Proteins of pooled human cerebrospinal fluid after paramagnetic bead enrichment (50 µL, Orbitrap Astral) [1-257 of 1288]

Pooled cerebrospinal fluid from four healthy individuals was incubated with paramagnetic beads sold for enriching low-abundance plasma proteins. Proteins captured on the beads were digested and measured by data-independent acquisition on an Orbitrap Astral mass spectrometer. Because proteins bind beads selectively, the profile reflects what the beads capture rather than the native composition of the fluid.

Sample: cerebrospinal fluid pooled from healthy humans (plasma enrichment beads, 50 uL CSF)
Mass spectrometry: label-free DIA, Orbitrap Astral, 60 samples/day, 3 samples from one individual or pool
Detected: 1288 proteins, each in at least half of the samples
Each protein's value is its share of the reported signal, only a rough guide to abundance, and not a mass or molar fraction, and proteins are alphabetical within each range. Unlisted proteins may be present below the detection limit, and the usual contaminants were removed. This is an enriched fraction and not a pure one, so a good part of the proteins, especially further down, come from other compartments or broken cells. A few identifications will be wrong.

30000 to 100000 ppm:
ALB
APOA1
APOA2
APOD
APOE
CLU
IGHG1
IGHG3

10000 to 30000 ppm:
C3
CST3
ENPP2
GSN
IGHG2
IGKC
IGLC2/IGLC3
P0DOX7, Immunoglobulin kappa light chain
SERPINF1

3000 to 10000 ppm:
AGT
APLP1
APOA4
APOB
APOH
APP
C1S
C4A
C4B
C7
C9
CFB
CHGB
CLSTN1
CNDP1
CNTN1
CP
ECM1
FBLN1
FN1
HPX
IGFBP7
IGHA1
IGHG4
IGLC7
IGLL5
KNG1
LGALS3BP
OGN
PLG
PTGDS
SCG3
SERPINC1
SERPING1
SPP1
TF
TTR

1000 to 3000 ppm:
ACTB/ACTG1
AHSG
APOC3
B4GAT1
BCAN
C1QC
C1R
C2
CD14
CFH
CHI3L1
CLEC3B
COL18A1
COL6A1
CPE
CRTAC1
DCN
EFEMP1
F5
FGA
FGB
FGG
GM2A
HP
HRG
IGFBP6
IGHV3-15
IGHV3-30/IGHV3-33/IGHV3-30-3/…
IGKV2-30
ITIH4
KLK6
NBL1
NRCAM
NTM
PAM
PCOLCE
PEBP4
PKM
PLTP
PRNP
PROS1
SAA4
SERPINA1
SERPINA3
SERPIND1
SPARCL1
VGF
VTN

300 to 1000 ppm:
ALDOA
AMBP
APOC1
APOC2
APOL1
ATP6AP1
ATP6AP2
BPNT2
C16orf89
C1QB
C1QTNF5
C8A
C8G
CADM3
CDH2
CFD
CFHR2/CFHR1
CFI
CHGA
CHL1
CNTN2
COL1A1
COL1A2
CPB2
CPVL
CTSB
CTSD
CTSL
DAG1
DKK3
ECM2
ELN
ENO1
EPHA4
F10
F12
F2
FBLN5
FCGBP
FGFR1
FMOD
FSTL1
GAPDH
GC
GNPTG
GPR37
GRIA4
H2BC12/H2BC11/H2BC17/…
HBA1
HBB
HSPA5
IGFALS
IGFBP2
IGFBP4
IGFBP5
IGHM
IGHV3-7
IGHV3-74
IGHV4-34
IGHV4-4
IGHV6-1
IGKV2D-29/IGKV2-29
IGKV3-20
IGLV3-10
IGLV7-46/IGLV7-43
IGSF8
ISLR
ITIH1
ITIH2
ITIH5
KLKB1
LDHB
LGI1
LRRC4B
LSAMP
LUM
LYNX1
LYZ
MAN1A1
MAN1C1
MCAM
MDH1
MMP2
NCAM1
NCAM2
NCAN
NELL2
NEO1
NFASC
NPTX1
NPTXR
NRXN1
NRXN3
NUCB1
OAF
OLFML3
OMG
OPCML
ORM1
PARK7
PCSK1N
PEBP1
PGK1
PLD3
PON1
PPIB
PRCP
PRELP
PRG4
PRRT3
PTPRD
QSOX1
RELN
RNASE1
RNASE6
RNASET2
SELENOP
SEMA3G
SEMA7A
SERPINA4
SERPINA5
SERPINF2
SEZ6L
SHISA6
SIRPA
SOD3
SORCS3
TGFBI
TGOLN2
TIMP2
TMEM132A
TNXB
UBB/UBC/RPS27A/…
WFIKKN2

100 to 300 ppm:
A1BG
B2M
C5
COL6A3
FAT2
HEXB
IGHV5-51
IGLV3-27
LCP1
LDHA
MAN2A2
NRXN2
OMD
PON3
PTPRF
PTPRS
QDPR
RBP4
TCN2
THY1
TIMP1

Lipoprotein-associated proteins lead the list: clusterin, apolipoprotein E and A-I, with A-II also near the top. Albumin ranks much lower than it usually does in whole CSF, consistent with selective capture. Brain-derived proteins such as calsyntenin-1, contactin-1, amyloid precursor protein and secretogranin-3 remain well represented. Values are shares of total protein intensity, not absolute amounts, and the triplicates are technical repeats of one pooled sample.